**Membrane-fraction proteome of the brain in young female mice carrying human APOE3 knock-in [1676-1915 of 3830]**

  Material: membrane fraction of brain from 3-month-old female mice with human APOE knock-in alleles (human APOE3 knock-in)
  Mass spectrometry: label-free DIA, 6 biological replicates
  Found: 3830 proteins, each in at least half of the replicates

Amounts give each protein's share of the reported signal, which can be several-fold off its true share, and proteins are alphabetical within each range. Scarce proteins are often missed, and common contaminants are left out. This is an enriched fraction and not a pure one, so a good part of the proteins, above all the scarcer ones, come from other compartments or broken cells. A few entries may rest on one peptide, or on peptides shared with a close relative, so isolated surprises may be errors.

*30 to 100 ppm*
{"gene": "Adcy1", "known location": "membrane and cell membrane"}
{"gene": "Adgrl3", "known location": "cell membrane and postsynaptic cell membrane"}
{"gene": "Ahcy", "known location": "cytoplasm and melanosome"}
{"gene": "Ak5", "known location": "cytoplasm"}
{"gene": "Akap7", "known location": "nucleus and cytoplasm"}
{"gene": "Anln", "known location": "nucleus and cytoplasm"}
{"gene": "Api5", "known location": "nucleus and cytoplasm"}
{"gene": "Arhgap32", "known location": "postsynaptic density and cell projection"}
{"gene": "Armc1", "known location": "cytoplasm and mitochondrion"}
{"gene": "Astn1", "known location": "cell membrane and perikaryon"}
{"gene": "Atic", "known location": "cytoplasm and cytosol"}
{"gene": "Atp9a", "known location": "early endosome membrane and recycling endosome membrane"}
{"gene": "Avl9", "known location": "recycling endosome and membrane"}
{"gene": "Bcap31", "known location": "endoplasmic reticulum"}
{"gene": "Bckdhb", "known location": "mitochondrion"}
{"gene": "Brd3", "known location": "nucleus and chromosome"}
{"gene": "Bub3", "known location": "nucleus and chromosome"}
{"gene": "Cacna1e", "known location": "membrane"}
{"gene": "Camk1d", "known location": "cytoplasm and nucleus"}
{"gene": "Camk4", "known location": "cytoplasm and nucleus"}
{"gene": "Camsap3", "known location": "cytoplasm and cytoskeleton"}
{"gene": "Cbr4", "known location": "mitochondrion"}
{"gene": "Cdk18", "known location": ""}
{"gene": "Cit", "known location": "cytoplasm"}
{"gene": "Ckap4", "known location": "endoplasmic reticulum and cell membrane"}
{"gene": "Clasp1", "known location": "cytoplasm and cytoskeleton"}
{"gene": "Clmn", "known location": "membrane and cytoplasm"}
{"gene": "Cmtm5", "known location": "membrane"}
{"gene": "Cndp2", "known location": "cytoplasm"}
{"gene": "Cntfr", "known location": "cell membrane"}
{"gene": "Copb2", "known location": "cytoplasm and cytosol"}
{"gene": "Coq9", "known location": "mitochondrion"}
{"gene": "Cpe", "known location": "cytoplasmic vesicle and secretory vesicle"}
{"gene": "Cpsf6", "known location": "nucleus and nucleoplasm"}
{"gene": "Cpt1c", "known location": "synapse and cell projection"}
{"gene": "Cryzl2", "known location": ""}
{"gene": "Csnk2b", "known location": "nucleus"}
{"gene": "Cst3", "known location": "secreted"}
{"gene": "Cttnbp2", "known location": "cytoplasm and cell cortex"}
{"gene": "Cuta", "known location": ""}
{"gene": "Dad1", "known location": "endoplasmic reticulum"}
{"gene": "Dag1", "known location": "secreted and extracellular space"}
{"gene": "Dao", "known location": "peroxisome and cytoplasm"}
{"gene": "Dars1", "known location": "cytoplasm"}
{"gene": "Dbnl", "known location": "cytoplasm and cytoskeleton"}
{"gene": "Dbt", "known location": "mitochondrion"}
{"gene": "Dctn4", "known location": "cytoplasm and cytoskeleton"}
{"gene": "Dek", "known location": "nucleus"}
{"gene": "Dhrs4", "known location": "peroxisome"}
{"gene": "Dlgap2", "known location": "cell membrane and postsynaptic density"}
{"gene": "Dmac2l", "known location": "mitochondrion"}
{"gene": "Dnajb2", "known location": "cytoplasm and nucleus"}
{"gene": "Dnajb4", "known location": "cytoplasm and cell membrane"}
{"gene": "Dnajb6", "known location": "cytoplasm and perinuclear region"}
{"gene": "Dock4", "known location": "cell membrane and cytoplasm"}
{"gene": "Dst", "known location": "cytoplasm and cytoskeleton"}
{"gene": "Dtna", "known location": "cytoplasm and synapse"}
{"gene": "Dync1i2", "known location": "cytoplasm and cytoskeleton"}
{"gene": "Eci2", "known location": "mitochondrion and peroxisome"}
{"gene": "Eif2s3x", "known location": "cytoplasm and cytosol"}
{"gene": "Elmod1", "known location": ""}
{"gene": "Emc1", "known location": "endoplasmic reticulum"}
{"gene": "Eml1", "known location": "cytoplasm and perinuclear region"}
{"gene": "Epha4", "known location": "cell membrane and cell projection"}
{"gene": "Epn1", "known location": "cytoplasm and cell membrane"}
{"gene": "Esyt1", "known location": "endoplasmic reticulum and cell membrane"}
{"gene": "Eva1a", "known location": "endoplasmic reticulum and lysosome"}
{"gene": "Exoc2", "known location": "midbody and midbody ring"}
{"gene": "Exoc7", "known location": "cytoplasm and cytosol"}
{"gene": "Exoc8", "known location": "cytoplasm and perinuclear region"}
{"gene": "FAM120A", "known location": "cytoplasm and cell membrane"}
{"gene": "Fam171a2", "known location": "membrane"}
{"gene": "Fam210a", "known location": "membrane and mitochondrion"}
{"gene": "Fam98b", "known location": "nucleus and cytoplasm"}
{"gene": "Fkbp3", "known location": "nucleus"}
{"gene": "Flna", "known location": "cytoplasm and cell cortex"}
{"gene": "Fmnl1", "known location": "cytoplasm and cell membrane"}
{"gene": "Fmnl2", "known location": ""}
{"gene": "Fxr2", "known location": "cytoplasm and cytoplasmic ribonucleoprotein granule"}
{"gene": "G3bp2", "known location": "cytoplasm and stress granule"}
{"gene": "Gabarapl2", "known location": "cytoplasmic vesicle and autophagosome"}
{"gene": "Gcdh", "known location": "mitochondrion"}
{"gene": "Glg1", "known location": "cell membrane and Golgi"}
{"gene": "Glrx3", "known location": "cytoplasm and cytosol"}
{"gene": "Gmps", "known location": "cytoplasm and cytosol"}
{"gene": "Gng4", "known location": "cell membrane"}
{"gene": "Gnl1", "known location": ""}
{"gene": "Gpc4", "known location": "cell membrane and secreted"}
{"gene": "Gpsm1", "known location": "cytoplasm and cytosol"}
{"gene": "Grm1", "known location": "cell membrane and postsynaptic cell membrane"}
{"gene": "Grm5", "known location": "cell membrane"}
{"gene": "Gsr", "known location": "mitochondrion and cytoplasm"}
{"gene": "Gsta4", "known location": "cytoplasm"}
{"gene": "Hap1", "known location": "cytoplasm and presynapse"}
{"gene": "Hcn1", "known location": "cell membrane"}
{"gene": "Hdac11", "known location": "nucleus"}
{"gene": "Hdac2", "known location": "nucleus and cytoplasm"}
{"gene": "Hint3", "known location": "cytoplasm and nucleus"}
{"gene": "Hmga1", "known location": "nucleus and chromosome"}
{"gene": "Hsd17b8", "known location": "mitochondrion"}
{"gene": "Hspa12b", "known location": ""}
{"gene": "Htra2", "known location": "mitochondrion"}
{"gene": "Isoc2a", "known location": "cytoplasm and nucleus"}
{"gene": "Itgb8", "known location": "cell membrane"}
{"gene": "Kars1", "known location": "cytoplasm and cytosol"}
{"gene": "Kbtbd11", "known location": ""}
{"gene": "Kif1a", "known location": "cytoplasm and cytoskeleton"}
{"gene": "Kif5b", "known location": "cytoplasm and cytoskeleton"}
{"gene": "Krt8", "known location": "cytoplasm and nucleus"}
{"gene": "Ktn1", "known location": "endoplasmic reticulum"}
{"gene": "Lamp1", "known location": "lysosome and endosome membrane"}
{"gene": "Lamp2", "known location": "lysosome and endosome membrane"}
{"gene": "Lamtor1", "known location": "lysosome and late endosome membrane"}
{"gene": "Lman1", "known location": "endoplasmic reticulum and Golgi"}
{"gene": "Lrpap1", "known location": "rough endoplasmic reticulum lumen and endoplasmic reticulum"}
{"gene": "Lrrc47", "known location": ""}
{"gene": "M6pr", "known location": "lysosome"}
{"gene": "Map6d1", "known location": "Golgi and cytoplasm"}
{"gene": "Map7", "known location": "cytoplasm and perinuclear region"}
{"gene": "Mccc2", "known location": "mitochondrion"}
{"gene": "Miga2", "known location": "mitochondrion"}
{"gene": "Mob4", "known location": "cytoplasm and perinuclear region"}
{"gene": "Mrpl12", "known location": "mitochondrion"}
{"gene": "Mrps21", "known location": "mitochondrion"}
{"gene": "Mrps22", "known location": "mitochondrion"}
{"gene": "Mtfr1l", "known location": "mitochondrion"}
{"gene": "Mthfd1", "known location": "cytoplasm"}
{"gene": "Mtmr1", "known location": "cell membrane and cytoplasm"}
{"gene": "Mtpap", "known location": "cytoplasm and mitochondrion"}
{"gene": "Mtss2", "known location": "cytoplasm and cell projection"}
{"gene": "Myo9a", "known location": "membrane and cytoplasm"}
{"gene": "Nars1", "known location": "cytoplasm"}
{"gene": "Nbea", "known location": "membrane and endomembrane system"}
{"gene": "Ncln", "known location": "endoplasmic reticulum"}
{"gene": "Ncstn", "known location": "membrane and cytoplasmic vesicle membrane"}
{"gene": "Necab2", "known location": "cytoplasm and cell projection"}
{"gene": "Nf1", "known location": "nucleus and nucleolus"}
{"gene": "Nop58", "known location": "nucleus and nucleolus"}
{"gene": "Nova2", "known location": "nucleus"}
{"gene": "Pa2g4", "known location": "cytoplasm and nucleus"}
{"gene": "Pacsin2", "known location": "cytoplasm and cytoskeleton"}
{"gene": "Pck2", "known location": "mitochondrion"}
{"gene": "Pef1", "known location": "cytoplasm and endoplasmic reticulum"}
{"gene": "Pgls", "known location": "cytoplasm"}
{"gene": "Pgp", "known location": ""}
{"gene": "Pip4p1", "known location": "late endosome membrane and lysosome"}
{"gene": "Plxnb2", "known location": "cell membrane"}
{"gene": "Pptc7", "known location": "mitochondrion"}
{"gene": "Prkar1b", "known location": "cell membrane"}
{"gene": "Prkca", "known location": "cytoplasm and cell membrane"}
{"gene": "Prkce", "known location": "cytoplasm and cytoskeleton"}
{"gene": "Prmt1", "known location": "nucleus and nucleoplasm"}
{"gene": "Prmt8", "known location": "cell membrane"}
{"gene": "Prodh", "known location": "mitochondrion"}
{"gene": "Prpsap2", "known location": ""}
{"gene": "Prxl2b", "known location": "cytoplasm and cytosol"}
{"gene": "Psmc1", "known location": "cytoplasm and nucleus"}
{"gene": "Psmc3", "known location": "cytoplasm and nucleus"}
{"gene": "Psmc5", "known location": "cytoplasm and nucleus"}
{"gene": "Psmc6", "known location": "cytoplasm and nucleus"}
{"gene": "Psmd1", "known location": ""}
{"gene": "Ptbp1", "known location": "nucleus"}
{"gene": "Ptgds", "known location": "rough endoplasmic reticulum and nucleus"}
{"gene": "Puf60", "known location": "nucleus"}
{"gene": "Rab15", "known location": "cell membrane"}
{"gene": "Rbmx", "known location": "nucleus"}
{"gene": "Rcc2", "known location": "nucleus and nucleolus"}
{"gene": "Rdh11", "known location": "endoplasmic reticulum"}
{"gene": "Relch", "known location": "recycling endosome and Golgi"}
{"gene": "Rftn2", "known location": "cell membrane"}
{"gene": "Rgs20", "known location": "membrane and nucleus"}
{"gene": "Rgs6", "known location": "cytoplasm and cytosol"}
{"gene": "Rmdn1", "known location": "cytoplasm and cytoskeleton"}
{"gene": "Rnf14", "known location": "cytoplasm and nucleus"}
{"gene": "Rps27", "known location": "cytoplasm and nucleus"}
{"gene": "Ruvbl1", "known location": "nucleus and nucleoplasm"}
{"gene": "Sec23a", "known location": "cytoplasmic vesicle and copii-coated vesicle membrane"}
{"gene": "Sec61b", "known location": "endoplasmic reticulum"}
{"gene": "Selenot", "known location": "endoplasmic reticulum"}
{"gene": "Serbp1", "known location": "cytoplasm and nucleus"}
{"gene": "Serpinb1a", "known location": "secreted and cytoplasm"}
{"gene": "Sf3a1", "known location": "nucleus"}
{"gene": "Sf3b2", "known location": "nucleus"}
{"gene": "Shisa7", "known location": "postsynaptic density membrane"}
{"gene": "Slc16a1", "known location": "cell membrane and basolateral cell membrane"}
{"gene": "Slc25a33", "known location": "mitochondrion"}
{"gene": "Slc27a1", "known location": "cell membrane and mitochondrion"}
{"gene": "Slc30a9", "known location": "mitochondrion and nucleus"}
{"gene": "Slc6a5", "known location": "cell membrane"}
{"gene": "Smap1", "known location": "cell membrane"}
{"gene": "Smap2", "known location": "cytoplasm"}
{"gene": "Smc3", "known location": "nucleus and chromosome"}
{"gene": "Smu1", "known location": "cytoplasm and nucleus"}
{"gene": "Sntb2", "known location": "membrane and cytoplasmic vesicle"}
{"gene": "Snx27", "known location": "early endosome membrane and cytoplasm"}
{"gene": "Spcs2", "known location": "endoplasmic reticulum"}
{"gene": "Spr", "known location": "cytoplasm"}
{"gene": "Srr", "known location": ""}
{"gene": "Srsf10", "known location": "nucleus"}
{"gene": "Strn3", "known location": "cytoplasm and membrane"}
{"gene": "Stt3a", "known location": "endoplasmic reticulum"}
{"gene": "Stub1", "known location": "cytoplasm and nucleus"}
{"gene": "Stx6", "known location": "Golgi and recycling endosome membrane"}
{"gene": "Stxbp3", "known location": "cytoplasm and cytosol"}
{"gene": "Svop", "known location": "cytoplasmic vesicle and secretory vesicle"}
{"gene": "Syn3", "known location": "cytoplasmic vesicle and secretory vesicle"}
{"gene": "Sypl1", "known location": "cytoplasmic vesicle membrane and melanosome"}
{"gene": "Taok1", "known location": "cytoplasm"}
{"gene": "Tcea1", "known location": "nucleus"}
{"gene": "Tf", "known location": "secreted"}
{"gene": "Thrap3", "known location": "nucleus and nucleoplasm"}
{"gene": "Tial1", "known location": "nucleus and cytoplasm"}
{"gene": "Timm13", "known location": "mitochondrion"}
{"gene": "Timm23", "known location": "mitochondrion"}
{"gene": "Tmem109", "known location": "nucleus and endoplasmic reticulum"}
{"gene": "Tmem205", "known location": "membrane"}
{"gene": "Tmod1", "known location": "cytoplasm and cytoskeleton"}
{"gene": "Tmx1", "known location": "endoplasmic reticulum and mitochondrion"}
{"gene": "Tmx3", "known location": "endoplasmic reticulum"}
{"gene": "Tomm40l", "known location": "mitochondrion"}
{"gene": "Top1", "known location": "nucleus and nucleolus"}
{"gene": "Top2b", "known location": "nucleus and nucleolus"}
{"gene": "Tpd52", "known location": ""}
{"gene": "Tpm2", "known location": "cytoplasm and cytoskeleton"}
{"gene": "Trappc2", "known location": "cytoplasm and perinuclear region"}
{"gene": "Trp53i11", "known location": "membrane"}
{"gene": "Tsfm", "known location": "mitochondrion"}
{"gene": "Twf2", "known location": "cytoplasm and cytoskeleton"}
{"gene": "Txndc12", "known location": "endoplasmic reticulum"}
{"gene": "Txnl1", "known location": "cytoplasm and nucleus"}
{"gene": "Txnrd2", "known location": "mitochondrion"}
{"gene": "Ube2l3", "known location": "nucleus and cytoplasm"}
{"gene": "Ubqln2", "known location": "cytoplasm and nucleus"}
{"gene": "Ubxn6", "known location": "cytoplasm and cytosol"}
{"gene": "Uggt1", "known location": "endoplasmic reticulum"}
{"gene": "Vps16", "known location": "late endosome membrane and lysosome"}
{"gene": "Vps45", "known location": "Golgi and endosome membrane"}
{"gene": "Wdr13", "known location": "nucleus"}
{"gene": "Wnk2", "known location": "cytoplasm and cell membrane"}
{"gene": "Zfr", "known location": "nucleus and cytoplasm"}